Title: Tetraspanin-6 (Tspan6) in Mus musculus [O70401]

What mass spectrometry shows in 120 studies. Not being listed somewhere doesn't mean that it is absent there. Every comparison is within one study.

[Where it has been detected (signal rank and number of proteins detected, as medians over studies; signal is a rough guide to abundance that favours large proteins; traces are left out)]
tenocytes: rank 1000 of 6200 (1 study)
cultured hippocampal neurons: rank 1100 of 4400 (1 study)
full-grown oocytes: rank 1200 of 4200 (1 study)
neuroblastoma tumor: rank 1700 of 8200 (2 studies, 1600 to 1800)
lymph node fibroblastic reticular cells: rank 970 of 2800 (1 study)
fibroblasts: rank 1800 of 7900 (1 study)
spinal cord neural stem cells: rank 1500 of 5400 (1 study)
mini-oocytes: rank 1800 of 6000 (1 study)
primary neurons: rank 2200 of 9200 (1 study)
C2C12 cells: rank 1900 of 6100 (2 studies, 1600 to 2200)
spinal cord stem cell cultures: rank 1800 of 4900 (1 study)
cortico-hippocampal neurons: rank 1600 of 3800 (1 study)
3T3-L1 adipocytes: rank 1400 of 3000 (1 study)
oocytes: rank 1900 of 4700 (2 studies, 1500 to 2200)
thoracic aorta: rank 2400 of 7900 (1 study)
superior mesenteric artery: rank 1400 of 2400 (1 study)
embryonic fibroblasts: rank 2400 of 6400 (16 studies, middle half 1500 to 3600)
cortical neurons: rank 2300 of 5800 (6 studies, 760 to 3700)
podocytes: rank 2600 of 7400 (1 study)
nucleus pulposus: rank 2000 of 4300 (1 study)
primary myoblasts: rank 2200 of 5000 (2 studies, 1500 to 2900)
cortical astrocytes: rank 2600 of 6500 (1 study)
pulmonary artery smooth muscle cells: rank 1500 of 2200 (1 study)
hippocampal neurons: rank 2800 of 7300 (2 studies, 2500 to 3200)
skin fibroblasts: rank 2400 of 5400 (1 study)
head: rank 2600 of 5800 (1 study)
embryo: rank 2500 of 5400 (2 studies, 2000 to 3100)
cortical cultures: rank 2300 of 4200 (1 study)
calvarial osteoblasts: rank 2500 of 4800 (1 study)
GT1-7 cells: rank 2200 of 3700 (1 study)
MII oocytes: rank 2700 of 5200 (2 studies, 2600 to 2800)
late 2-cell embryo: rank 2700 of 5200 (2 studies)
hypothalamus: rank 3200 of 7100 (3 studies, 2800 to 3500)
cortex: rank 3200 of 6700 (1 study)
brain: rank 3500 of 7700 (4 studies, 1800 to 4700)
somites: rank 3500 of 7500 (1 study)
anterior presomitic mesoderm: rank 3500 of 7500 (1 study)
glomerulus: rank 2600 of 4000 (1 study)
kidney glomerulus: rank 3900 of 8800 (1 study)
kidney: rank 3500 of 7100 (2 studies, 3300 to 3600)
NIH-3T3 cells: rank 3200 of 5800 (2 studies, 2400 to 3900)
posterior presomitic mesoderm: rank 3600 of 7400 (1 study)
cortical cultures (Mus musculus with Human alphaherpesvirus 1): rank 2700 of 4100 (1 study)
pancreatic islets: rank 3600 of 7200 (4 studies, 2600 to 5600)
MIN6 cells: rank 3900 of 8300 (1 study)
mIMCD3 cells: rank 3300 of 5500 (1 study)
ovary: rank 3800 of 6900 (2 studies, 3600 to 4000)
lymph node T cells: rank 3800 of 7000 (1 study)
lung: rank 4200 of 8400 (3 studies, 3700 to 5700)
sciatic nerve: rank 4000 of 7000 (3 studies, 3200 to 4200)
pancreatic epithelial cells: rank 3500 of 5400 (1 study)
muscle stem cells: rank 4100 of 6900 (1 study)
cardiac outflow tract: rank 3900 of 6200 (1 study)
embryonic stem cells: rank 3700 of 5500 (2 studies, 2700 to 4700)
embryo head: rank 4300 of 7400 (1 study)
testis: rank 4900 of 8500 (4 studies, 3500 to 6600)
visceral adipose tissue: rank 5200 of 8700 (1 study)
subcutaneous adipose tissue: rank 5300 of 8700 (1 study)
thalamus: rank 5400 of 8800 (1 study)
CD8+ T cells: rank 5000 of 7700 (1 study)
cerebral cortex: rank 5400 of 8600 (1 study)
striatum: rank 5200 of 7800 (3 studies, 3800 to 5400)
B16-F10 cells: rank 5100 of 7400 (1 study)
brown adipose tissue: rank 5300 of 7900 (1 study)
hippocampus: rank 5200 of 7700 (3 studies, 2900 to 5800)

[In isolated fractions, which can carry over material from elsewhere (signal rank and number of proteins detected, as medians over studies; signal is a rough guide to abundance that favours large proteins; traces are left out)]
brain endothelial cells, extracellular vesicles: rank 110 of 4900 (1 study)
B16-F1R2 cells, extracellular vesicles: rank 240 of 1500 (1 study)
Melan-A cells, extracellular vesicles: rank 180 of 830 (1 study)
mesothelial cells, membranes: rank 490 of 6000 (1 study)
testis, extracellular vesicles: rank 140 of 500 (1 study)
B16-F1 cells, extracellular vesicles: rank 250 of 1500 (1 study)
B16-F10 cells, extracellular vesicles: rank 270 of 1500 (1 study)
brain, extracellular vesicles: rank 440 of 3700 (1 study)
SCLC cells, extracellular vesicles: rank 590 of 2300 (1 study)
small intestinal epithelial cells, membranes: rank 1300 of 6400 (1 study)
C2C12 cells, cytoplasm: rank 1600 of 6900 (1 study)

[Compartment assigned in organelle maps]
lysosome: E14TG2a cells
plasma membrane: cortical neurons

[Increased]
GATA-2 -77 enhancer mutant vs wild type [FACS-sorted blood progenitor cells from mice]: 1.8x (n=3)
Compound 27 Elovl1 inhibitor (7 days) vs vehicle [membrane fraction of bone marrow cells from INR leukemic mice co-cultured with bone marrow endothelial cells]: 2.3x (n=3)
Zbed6 knockout vs wild type [C2C12 mouse myoblast cells]: 2.8x
CD3/CD28 stimulation for 48 h vs not stimulated, Foxk1 knockout [CD8+ T cells from wild-type mice]: 2x (n=4)
CYLD-deficient vs wild-type, day 3 of reprogramming [mouse embryonic fibroblasts and early iPSC colonies during reprogramming with Yamanaka factors]: 2.6x (n=3)
CYLD-deficient vs wild-type, day 4 of reprogramming [mouse embryonic fibroblasts and early iPSC colonies during reprogramming with Yamanaka factors]: 1.7x (n=3)
serum/LIF steady state vs 2iL ground state [mouse E14Tg2a embryonic stem cells]: quantified only in SL steady state (n=3)
high-fat diet-induced obesity vs chow-fed control [inguinal white adipose tissue of adult male C57BL/6J mice]: 2.4x (n=5)
liver-specific Uox knockout vs control [kidney of mice with hepatocyte-specific Uox deletion and control mice]: 2.6x (n=6)
postnatal day 15 vs day 10 [oocytes isolated from mouse ovaries]: 3x (n=6)
Pkp2 conditional knockout vs control [right ventricle of mice]: 1.9x (n=5)

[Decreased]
4 weeks vs 1 week of age [brain of C57BL/6J mice]: 3.1x (n=9)
Acly shRNA knockdown vs control [mouse C3H10T1/2 cells]: 1.7x (n=3)
day 3 vs day 0 of reprogramming, wild-type [mouse embryonic fibroblasts and early iPSC colonies during reprogramming with Yamanaka factors]: 2x (n=3)
4 weeks vs 1 week of age [kidney of C57BL/6J mice]: 2.1x (n=10)
low arginine vs normal arginine medium, both with DMSO [mouse MBEC4 brain microvascular endothelial cells]: 1.6x (n=3)
low arginine vs normal arginine medium, both with GCN2iB [mouse MBEC4 brain microvascular endothelial cells]: 1.7x (n=3)
4F mini-oocytes (day 21) vs in vivo fully grown oocytes [oocyte-like cells (mini-oocytes) induced in culture from mouse embryonic stem cells vs fully grown oocytes collected from ovaries of mice]: 1.8x (n=3)
8F mini-oocytes (day 21) vs in vivo fully grown oocytes [oocyte-like cells (mini-oocytes) induced in culture from mouse embryonic stem cells vs fully grown oocytes collected from ovaries of mice]: 1.8x (n=3)
postnatal day 5 vs day 2 [oocytes isolated from mouse ovaries]: 5.4x (n=6)
14-week-old vs 4-week-old females [sciatic nerve of C57BL/6J mice]: 1.6x (n=3)
Mov10l1 conditional knockout vs littermate control [testes of adult mice]: quantified only in Control (n=5)
NHWD870 (4 mg/kg, 3 weeks) vs untreated [testis of six-week-old male C57 mice]: 1.5x (n=3)

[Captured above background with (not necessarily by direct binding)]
LysoTag lysosome IP vs mock IP, wild-type VPS35 [anti-HA pull-downs from immortalized mouse embryonic fibroblasts]: 15x (n=6)
LysoTag lysosome IP vs mock IP, VPS35 D620N [anti-HA pull-downs from immortalized mouse embryonic fibroblasts]: 14x (n=6)
LysoTag lysosome IP vs mock IP [anti-HA pull-downs from homozygous VPS35 D620N knock-in mouse embryonic fibroblasts]: 11x (n=6)
TMEM192-3xHA Lyso-IP vs TMEM192-2xFlag control IP [lysosomal immunoprecipitates from doxycycline-inducible Cas9 mouse embryonic fibroblasts expressing TMEM192 tags]: 3.8x (n=4)
PSD95 intrabody-TurboID vs control TurboID, AppNL-G-F mice, 1 month [biotinylated proteins captured from hippocampal CA1 pyramidal neurons of mice]: quantified only in APP 1m PSD95 (n=4)
PSD95 intrabody-TurboID vs control TurboID, wild-type mice, 6 months [biotinylated proteins captured from hippocampal CA1 pyramidal neurons of mice]: quantified only in WT 6m PSD95 (n=4)

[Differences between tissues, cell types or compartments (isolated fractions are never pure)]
dorsal spinal cord vs dorsal root ganglia [Mus musculus]: 2.4x higher (n=6)
RFP-positive vs reporter-negative cells [FACS-sorted cells from mouse embryonic stem cell-derived gastruloids]: 1.5x higher (n=3)